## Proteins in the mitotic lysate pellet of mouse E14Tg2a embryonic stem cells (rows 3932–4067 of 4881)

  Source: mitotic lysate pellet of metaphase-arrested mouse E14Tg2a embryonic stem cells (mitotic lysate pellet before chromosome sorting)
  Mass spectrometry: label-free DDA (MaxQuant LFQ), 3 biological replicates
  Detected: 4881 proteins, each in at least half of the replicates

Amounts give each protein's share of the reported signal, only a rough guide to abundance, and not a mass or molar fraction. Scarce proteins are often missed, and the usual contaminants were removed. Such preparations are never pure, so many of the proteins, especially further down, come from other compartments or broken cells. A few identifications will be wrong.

  Aebp2, Zinc finger protein AEBP2: 6.8 ppm
  Tbc1d10a, TBC1 domain family member 10A: 6.8 ppm
  Hook3, Protein Hook homolog 3: 6.8 ppm
  Taf10, Transcription initiation factor TFIID subunit 10: 6.8 ppm
  Chmp4c, Charged multivesicular body protein 4c: 6.8 ppm
  Rab5b, Ras-related protein Rab-5B: 6.8 ppm
  Dcbld1, Discoidin, CUB and LCCL domain-containing protein 1: 6.8 ppm
  Smg1, Serine/threonine-protein kinase SMG1: 6.8 ppm
  Csnk1g3, Casein kinase I isoform gamma-3: 6.8 ppm
  Hdgfl3, Hepatoma-derived growth factor-related protein 3: 6.7 ppm
  Ccnh, Cyclin-H: 6.7 ppm
  Slc30a1, Proton-coupled zinc antiporter SLC30A1: 6.7 ppm
  Slc25a10, Mitochondrial dicarboxylate carrier: 6.7 ppm
  Sbf1, Myotubularin-related protein 5: 6.7 ppm
  Acot8, Acyl-coenzyme A thioesterase 8: 6.7 ppm
  Vps35l, VPS35 endosomal protein-sorting factor-like: 6.7 ppm
  Ctnnal1, Alpha-catulin: 6.7 ppm
  Aen, Apoptosis-enhancing nuclease: 6.7 ppm
  Gins3, DNA replication complex GINS protein PSF3: 6.7 ppm
  Papss1, Bifunctional 3'-phosphoadenosine 5'-phosphosulfate synthase 1: 6.7 ppm
  Fbxw11, F-box/WD repeat-containing protein 11: 6.7 ppm
  Fam76a, Protein FAM76A: 6.7 ppm
  Lrch3, DISP complex protein LRCH3: 6.7 ppm
  Tgoln1/Tgoln2, Trans-Golgi network integral membrane protein 1: 6.7 ppm
  Mier3, Mesoderm induction early response protein 3: 6.7 ppm
  Cog6, Conserved oligomeric Golgi complex subunit 6: 6.7 ppm
  Mon2, Protein MON2 homolog: 6.7 ppm
  Dus1l, tRNA-dihydrouridine(16/17) synthase [NAD(P)(+)]-like: 6.6 ppm
  Elovl1, Very long chain fatty acid elongase 1: 6.6 ppm
  Mettl13, eEF1A lysine and N-terminal methyltransferase: 6.6 ppm
  G2e3, G2/M phase-specific E3 ubiquitin-protein ligase: 6.6 ppm
  Mrgbp, MRG/MORF4L-binding protein: 6.6 ppm
  Cast, Calpastatin: 6.6 ppm
  Mmtag2, Multiple myeloma tumor-associated protein 2 homolog: 6.6 ppm
  Prr11, Proline-rich protein 11: 6.6 ppm
  Samd4b, Protein Smaug homolog 2: 6.6 ppm
  Stn1, CST complex subunit STN1: 6.6 ppm
  Trmt61a, tRNA (adenine(58)-N(1))-methyltransferase catalytic subunit TRMT61A: 6.6 ppm
  Commd6, COMM domain-containing protein 6: 6.6 ppm
  Epb41, Protein 4.1: 6.6 ppm
  Elp5, Elongator complex protein 5: 6.6 ppm
  Gtf2h1, General transcription factor IIH subunit 1: 6.6 ppm
  Wdr89, WD repeat-containing protein 89: 6.5 ppm
  Polr2g, DNA-directed RNA polymerase II subunit RPB7: 6.5 ppm
  Gosr1, Golgi SNAP receptor complex member 1: 6.5 ppm
  Maco1, Macoilin: 6.5 ppm
  Med20, Mediator of RNA polymerase II transcription subunit 20: 6.5 ppm
  Trim56, E3 ubiquitin-protein ligase TRIM56: 6.5 ppm
  Exd2, Exonuclease 3'-5' domain-containing protein 2: 6.5 ppm
  Dock5, Dedicator of cytokinesis protein 5: 6.5 ppm
  Exoc7, Exocyst complex component 7: 6.4 ppm
  Mvb12a, Multivesicular body subunit 12A: 6.4 ppm
  Ppfia3, Liprin-alpha-3: 6.4 ppm
  Smarcc2, SWI/SNF complex subunit SMARCC2: 6.4 ppm
  Atp6ap1, V-type proton ATPase subunit S1: 6.4 ppm
  Cwc25, Pre-mRNA-splicing factor CWC25 homolog: 6.4 ppm
  Gtpbp3, 5-taurinomethyluridine-[tRNA] synthase subunit GTPB3, mitochondrial: 6.4 ppm
  Sh3glb2, Endophilin-B2: 6.4 ppm
  Osbpl9, Oxysterol-binding protein-related protein 9: 6.4 ppm
  Znf592, Zinc finger protein 592: 6.4 ppm
  Pias1, E3 SUMO-protein ligase PIAS1: 6.4 ppm
  Rnf181, E3 ubiquitin-protein ligase RNF181: 6.4 ppm
  Lonp2, Lon protease homolog 2, peroxisomal: 6.4 ppm
  Coro1a, Coronin-1A: 6.4 ppm
  Slc38a4, Sodium-coupled neutral amino acid transporter 4: 6.4 ppm
  Chd6, Chromodomain-helicase-DNA-binding protein 6: 6.4 ppm
  Taf8, Transcription initiation factor TFIID subunit 8: 6.4 ppm
  Ado, 2-aminoethanethiol dioxygenase: 6.4 ppm
  Aup1, Lipid droplet-regulating VLDL assembly factor AUP1: 6.3 ppm
  Spred1, Sprouty-related, EVH1 domain-containing protein 1: 6.3 ppm
  Kctd5, BTB/POZ domain-containing protein KCTD5: 6.3 ppm
  Inppl1, Phosphatidylinositol 3,4,5-trisphosphate 5-phosphatase 2: 6.3 ppm
  Gtf3c4, General transcription factor 3C polypeptide 4: 6.3 ppm
  Q8R3Y5, Uncharacterized protein C19orf47 homolog: 6.3 ppm
  Mier1, Mesoderm induction early response protein 1: 6.3 ppm
  Klf3/Klf12, Krueppel-like factor 3: 6.3 ppm
  Hikeshi, Protein Hikeshi: 6.3 ppm
  Cmc1, COX assembly mitochondrial protein homolog: 6.3 ppm
  Foxk2, Forkhead box protein K2: 6.3 ppm
  Ube2r2, Ubiquitin-conjugating enzyme E2 R2: 6.3 ppm
  Pask, PAS domain-containing serine/threonine-protein kinase: 6.3 ppm
  Ech1, Delta(3,5)-Delta(2,4)-dienoyl-CoA isomerase, mitochondrial: 6.3 ppm
  Mbd1, Methyl-CpG-binding domain protein 1: 6.3 ppm
  FRRS1, Ferric-chelate reductase 1: 6.3 ppm
  Rngtt, mRNA-capping enzyme: 6.2 ppm
  Nqo2, Ribosyldihydronicotinamide dehydrogenase [quinone]: 6.2 ppm
  Zmynd11, Zinc finger MYND domain-containing protein 11: 6.2 ppm
  Mrpl27, Large ribosomal subunit protein bL27m: 6.2 ppm
  Slc25a15, Mitochondrial ornithine transporter 1: 6.2 ppm
  Kmt5c, Histone-lysine N-methyltransferase KMT5C: 6.2 ppm
  Taf5l, TAF5-like RNA polymerase II p300/CBP-associated factor-associated factor 65 kDa subunit 5L: 6.2 ppm
  Alg1, Chitobiosyldiphosphodolichol beta-mannosyltransferase: 6.2 ppm
  Ethe1, Persulfide dioxygenase ETHE1, mitochondrial: 6.2 ppm
  Birc2, Baculoviral IAP repeat-containing protein 2: 6.2 ppm
  Pofut2, GDP-fucose protein O-fucosyltransferase 2: 6.2 ppm
  Tti1, TELO2-interacting protein 1 homolog: 6.2 ppm
  Phf23, PHD finger protein 23: 6.2 ppm
  Ube2e1, Ubiquitin-conjugating enzyme E2 E1: 6.2 ppm
  Sesn2, Sestrin-2: 6.1 ppm
  Ppp3cb, Serine/threonine-protein phosphatase 2B catalytic subunit beta isoform: 6.1 ppm
  Pla2g15, Lysosomal phospholipase A and acyltransferase: 6.1 ppm
  Chmp7, Charged multivesicular body protein 7: 6.1 ppm
  Ciao3, Cytosolic iron-sulfur assembly component 3: 6.1 ppm
  Acbd5, Acyl-CoA-binding domain-containing protein 5: 6.1 ppm
  Git2, ARF GTPase-activating protein GIT2: 6.1 ppm
  Rad18, E3 ubiquitin-protein ligase RAD18: 6.1 ppm
  Grk2, Beta-adrenergic receptor kinase 1: 6.1 ppm
  Tor1aip1, Torsin-1A-interacting protein 1: 6.1 ppm
  Pan3, PAN2-PAN3 deadenylation complex subunit Pan3: 6.1 ppm
  Morc2a, ATPase MORC2A: 6.1 ppm
  Talpid3, Protein TALPID3: 6.1 ppm
  Adat1, tRNA-specific adenosine deaminase 1: 6.1 ppm
  Myo1g, Unconventional myosin-Ig: 6.1 ppm
  Ythdc2, 3'-5' RNA helicase YTHDC2: 6.1 ppm
  Ap3s1, AP-3 complex subunit sigma-1: 6.1 ppm
  Fancd2, Fanconi anemia group D2 protein homolog: 6 ppm
  Hdhd5, Haloacid dehalogenase-like hydrolase domain-containing 5: 6 ppm
  Pcgf2, Polycomb group RING finger protein 2: 6 ppm
  Evi5, Ecotropic viral integration site 5 protein: 6 ppm
  Mapkapk3/Mapkapk2, MAP kinase-activated protein kinase 3: 6 ppm
  Lpp, Lipoma-preferred partner homolog: 6 ppm
  Apaf1, Apoptotic protease-activating factor 1: 6 ppm
  Cdipt, CDP-diacylglycerol--inositol 3-phosphatidyltransferase: 6 ppm
  Dnajc6, Auxilin: 6 ppm
  Ankzf1, tRNA endonuclease ANKZF1: 6 ppm
  Map2k2, Dual specificity mitogen-activated protein kinase kinase 2: 6 ppm
  Spns1, Protein spinster homolog 1: 6 ppm
  Rwdd1, RWD domain-containing protein 1: 5.9 ppm
  Ap1m2, AP-1 complex subunit mu-2: 5.9 ppm
  B3galt6, Beta-1,3-galactosyltransferase 6: 5.9 ppm
  Ric8b, Chaperone Ric-8B: 5.9 ppm
  Zc3h3, Zinc finger CCCH domain-containing protein 3: 5.9 ppm
  Iah1, Isoamyl acetate-hydrolyzing esterase 1 homolog: 5.9 ppm
  Nkap, NF-kappa-B-activating protein: 5.9 ppm
  Ubr1, E3 ubiquitin-protein ligase UBR1: 5.9 ppm
  Q8C5K5, Uncharacterized protein CXorf38 homolog: 5.9 ppm